# GIMAP5 – GTPase IMAP family member 5, Homo sapiens [Q96F15]

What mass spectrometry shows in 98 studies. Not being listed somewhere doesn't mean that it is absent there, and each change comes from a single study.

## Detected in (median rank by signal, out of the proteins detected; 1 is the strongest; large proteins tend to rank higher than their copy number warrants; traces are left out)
  memory T cells: rank 560 of 5500 (1 study)
  naive T cells: rank 560 of 5400 (1 study)
  CD8+ CAR-T cells: rank 740 of 6400 (1 study)
  macrophages: rank 600 of 3600 (2 studies, 450 to 740)
  CD4+ CAR-T cells: rank 720 of 5100 (1 study)
  liver sinusoidal endothelial cells: rank 900 of 6800 (1 study)
  CD4+CCR6+ T cells: rank 770 of 5000 (1 study)
  CD8+ T cell clones: rank 650 of 2800 (1 study)
  peripheral blood mononuclear cells: rank 1000 of 6100 (4 studies, 660 to 1400)
  induced regulatory T cells: rank 820 of 3500 (1 study)
  activated CD4+ T cells: rank 810 of 3400 (1 study)
  CD4+ T cells: rank 1000 of 5200 (4 studies, 560 to 1100)
  liver endothelial cells: rank 1500 of 8400 (1 study)
  dermal lymphatic endothelial cells: rank 1200 of 4600 (1 study)
  endothelial colony forming cells: rank 1700 of 8300 (1 study)
  CD8+ T cells: rank 930 of 2400 (2 studies, 690 to 1200)
  monocyte-derived macrophages: rank 1300 of 4300 (5 studies, 770 to 2000)
  T cells: rank 1300 of 3900 (6 studies, 760 to 2000)
  CD3+ T cells: rank 1200 of 3100 (1 study)
  pleura: rank 1600 of 5500 (1 study)
  dermal microvascular endothelial cells: rank 1800 of 6500 (1 study)
  intermediate monocytes: rank 1400 of 4100 (1 study)
  iPSC-derived macrophages: rank 1900 of 7200 (2 studies, 1700 to 2200)
  conventional CD4+ T cells: rank 1300 of 3000 (1 study)
  blood outgrowth endothelial cells: rank 2700 of 8300 (1 study)
  microglia: rank 2500 of 7200 (1 study)
  iPSC-derived microglia: rank 1700 of 3100 (3 studies, 1300 to 3500)
  MOLT-4 cells: rank 2400 of 5600 (2 studies, 1800 to 3000)
  lung: rank 1900 of 3400 (5 studies, 980 to 5400)
  regulatory T cells: rank 1800 of 3100 (1 study)
  skin mast cells: rank 1900 of 2900 (1 study)
  Jurkat cells: rank 2900 of 6700 (10 studies, middle half 2100 to 3500)
  adipose tissue mast cells: rank 1900 of 3000 (1 study)
  cardiac endothelial cells: rank 3400 of 8400 (1 study)
  left ventricle: rank 2900 of 6200 (3 studies, 2000 to 4600)
  internal thoracic artery endothelial cells: rank 2100 of 3000 (1 study)
  lung endothelial cells: rank 3500 of 8500 (1 study)
  liver: rank 2700 of 5000 (4 studies, 580 to 3600)
  breast tumor: rank 3100 of 6700 (1 study)
  lung tumor: rank 2600 of 4700 (1 study)
  HSB-2 cells: rank 2200 of 3300 (1 study)
  tonsil: rank 2400 of 3600 (2 studies, 1400 to 3500)
  right atrium: rank 3100 of 5300 (1 study)
  skin: rank 3100 of 5400 (1 study)
  colon: rank 2800 of 4300 (1 study)
  kidney: rank 3000 of 4600 (2 studies, 2000 to 4100)
  left atrium: rank 3300 of 5300 (1 study)
  bile duct: rank 3100 of 4600 (1 study)
  melanoma: rank 3900 of 7300 (1 study)
  pancreatic tumor: rank 4000 of 7600 (1 study)
  ovarian tumor: rank 3900 of 7300 (1 study)
  kidney endothelial cells: rank 4400 of 8500 (1 study)
  mobilized peripheral blood CD34+ cells: rank 4400 of 8300 (1 study)
  synovial membrane: rank 4100 of 7000 (1 study)
  vertebra: rank 3800 of 5700 (1 study)
  heart left ventricle: rank 4100 of 6800 (2 studies, 3800 to 4500)
  AML cells: rank 4000 of 6000 (1 study)
  myocardium: rank 4000 of 6000 (1 study)
  MV4-11 cells: rank 4600 of 7400 (1 study)
  head and neck squamous cell carcinoma tumor: rank 5800 of 9200 (1 study)
  HUVEC: rank 5700 of 8500 (1 study)
  colorectal tumor: rank 6900 of 10000 (1 study)

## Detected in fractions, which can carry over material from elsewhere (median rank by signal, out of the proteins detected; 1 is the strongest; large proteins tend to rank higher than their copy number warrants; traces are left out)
  cerebral cortex, microvessels: rank 640 of 6100 (1 study)
  primary NK cells, extracellular vesicles: rank 520 of 1700 (1 study)

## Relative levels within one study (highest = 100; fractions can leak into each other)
  Jurkat cells 100, LPS141 cells 5
  Jurkat cells 100, MCF7 cells 2, GAMG cells 1

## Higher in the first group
  EBV infection (2 days) vs uninfected — primary B cells isolated from human peripheral blood and cultured — 1.7× (n=3)
  EBV infection (4 days) vs uninfected — primary B cells isolated from human peripheral blood and cultured — 2.9× (n=3)
  EBV infection (7 days) vs uninfected — primary B cells isolated from human peripheral blood and cultured — 4.1× (n=3)
  EBV infection (14 days) vs uninfected — primary B cells isolated from human peripheral blood and cultured — 7× (n=3)
  EBV infection (28 days) vs uninfected — primary B cells isolated from human peripheral blood and cultured — 4.6× (n=3)
  hESC-macrophage engraftment vs no macrophages, day 3 — engineered cardiac microtissues from human embryonic stem cell-derived cardiomyocytes and fibroblasts — quantified only in Macrophage day 3 (n=7)
  tazemetostat vs DMSO, wild-type HIV-1 infection — human CD4+ T cells infected in vitro with wild-type HIV-1 — 1.8× (n=6)
  TWS119 (7 µmol/L) vs DMSO — chronically stimulated human primary CD8+ T cells expanded in culture — 2.3× (n=3)
  inflamed Crohn's disease vs non-IBD control — colon mucosa from surgical resections of humans — 2.1× (n=8)
  IFNγ plus LPS vs IL-4 (48 h) — macrophages differentiated from human induced pluripotent stem cells — quantified only in M1 IFNγ+LPS (n=3)
  intrahepatic cholangiocarcinoma on cirrhotic liver vs on normal liver — fresh-frozen tumour tissue from patients with liver or bile duct cancers — 5.2× (n=8)
  hepatocellular carcinoma tumor vs adjacent non-tumorous liver — immune cell-depleted cell pellets (tumor, hepatocyte and stromal cells) from liver tissue of patients with hepatocellular carcinoma — 1.8× (n=29)
  CAF-induced MDSC vs immature dendritic cells — monocyte-derived myeloid cells from healthy human blood donors — 2.4× (n=3)
  PMA-differentiated M0 macrophages vs undifferentiated THP-1 monocytes — PMA-differentiated human THP-1 macrophages vs human THP-1 cells — 3.4× (n=3)
  M1-like polarization (IFN-gamma + LPS) vs M0 macrophages — PMA-differentiated human THP-1 macrophages — 4.3× (n=3)

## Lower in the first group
  lung tumor vs normal tumor-adjacent tissue — lung tissue of non-small cell lung cancer patients — 1.7× (n=25)
  M1 macrophages vs monocytes — monocyte-derived myeloid cells from healthy human blood donors vs monocytes from healthy human blood donors — 1.8× (n=3)
  M2 macrophages vs monocytes — monocyte-derived myeloid cells from healthy human blood donors vs monocytes from healthy human blood donors — 4× (n=3)
  M2a vs M1 polarization, both in 2D culture — human macrophages cultured on type I collagen — 7.2× (n=2)
  M2a vs M1 polarization, both in 3D collagen gel — human macrophages cultured on type I collagen — 6.3× (n=2)
  chronic vs acute stimulation at day 6 — in vitro stimulated primary human T cells — 3× (n=3)
  chronic vs acute stimulation at day 8 — in vitro stimulated primary human T cells — 3.5× (n=3)

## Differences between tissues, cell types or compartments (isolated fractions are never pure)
  immune-enriched vs tumor-enriched cellular neighborhood — archival FFPE triple-negative breast cancer tissue, laser-microdissected cellular neighborhoods — 14× higher (n=4)
  CD8+ T cells vs B cells — Homo sapiens — quantified only in CD8 T cells (n=4)
  100,000 g pellet vs 10,000 g pellet — extracellular vesicles from conditioned medium of human Jurkat cells — 2.6× higher (n=3)
  liver sinusoidal endothelial cells vs hepatocytes — Homo sapiens — 92× higher (n=3)
  monocytes vs CD8+ T cells — Homo sapiens — 11× lower (n=4)
  regulatory T cells vs conventional CD4+ T cells — Homo sapiens — 1.9× lower (n=3)
  RS4;11 B-ALL cells vs EBV B lymphoblastoid cells — Homo sapiens cell surface — quantified only in EBV B cells (n=3)

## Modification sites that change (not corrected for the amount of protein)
  S17 phosphorylation (Q96F15): activation for 15 min vs unstimulated — human Jurkat T cells — 1.6× lower (n=3)
  S17 phosphorylation (Q96F15): activation for 6 h vs unstimulated — human Jurkat T cells — 2.1× lower (n=3)
  S17 phosphorylation (Q96F15): activation for 18 h vs unstimulated — human Jurkat T cells — 2.8× lower (n=3)